## Rattus norvegicus Igf1r, Insulin-like growth factor 1 receptor

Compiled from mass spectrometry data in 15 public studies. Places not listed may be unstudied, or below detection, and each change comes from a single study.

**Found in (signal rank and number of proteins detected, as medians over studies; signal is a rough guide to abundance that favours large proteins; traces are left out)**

- INS-1E cells; #2300 of 10000 (1 study)
- R28 cells; #1500 of 4200 (1 study)
- primitive heart tube; #2800 of 7100 (1 study)
- heart primordium; #2900 of 7200 (1 study)
- INS-1 832/13 cells; #1900 of 3200 (1 study)
- frontal cortex; #2900 of 6700 (1 study)
- neurointermediate lobe of pituitary; #3500 of 7300 (2 studies, 2500 to 4500)
- spinal cord; #3500 of 6700 (2 studies, 2200 to 4800)
- bone marrow mesenchymal stromal cells; #3800 of 7300 (1 study)
- glomerulus; #4200 of 6200 (1 study)
- hippocampus; #5000 of 8500 (2 studies, 4900 to 5100)

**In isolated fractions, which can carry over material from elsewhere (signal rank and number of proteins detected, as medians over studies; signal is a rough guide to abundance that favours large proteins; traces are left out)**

- L6 myoblasts, membranes; #440 of 6200 (1 study)
- INS-1E cells, nucleus; #1600 of 9300 (1 study)
- INS-1E cells, membranes; #1900 of 9300 (1 study)

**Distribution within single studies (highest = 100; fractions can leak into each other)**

- fractions of INS-1E cells: nucleus 100, membranes 53, whole 49, cytoplasm 5

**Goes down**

- thapsigargin 200 nM (24 h) vs untreated, in rat INS-1E insulinoma cells: 1.4× (n=2)
- 3 days of differentiation vs undifferentiated myoblasts, in membrane-enriched fraction of rat L6 myoblast cell line differentiated into myotubes: 1.5× (n=3)
- 7-day myotubes vs undifferentiated myoblasts, in membrane-enriched fraction of rat L6 myoblast cell line differentiated into myotubes: 2.1× (n=3)

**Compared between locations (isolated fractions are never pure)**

- cytoplasm vs total lysate, in Rattus norvegicus INS-1E cells: 13× lower (n=3)
- nucleus vs total lysate, in Rattus norvegicus INS-1E cells: 1.9× higher (n=3)